cyclic-guanylate-specific phosphodiesterase (PA3825), Pseudomonas aeruginosa

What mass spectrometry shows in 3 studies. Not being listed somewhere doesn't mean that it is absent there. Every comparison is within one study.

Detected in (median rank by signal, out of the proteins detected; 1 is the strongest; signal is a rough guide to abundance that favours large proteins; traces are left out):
cultured cells (Pseudomonas aeruginosa with Pseudomonas phage WCHPA-P1)  rank 2300 of 3400 (1 study)
cultured cells  rank 2900 of 4100 (1 study)

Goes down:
Pseudomonas aeruginosa cultured in LB medium to early stationary phase; oxaborole-resistant mutant 5 vs wild type: 2× (n=4)
Pseudomonas aeruginosa cultured in LB medium to early stationary phase; oxaborole-resistant mutant 10 vs wild type: 2× (n=4)
Pseudomonas aeruginosa cultured in LB medium to early stationary phase; oxaborole-resistant mutant 11 vs wild type: 2.3× (n=4)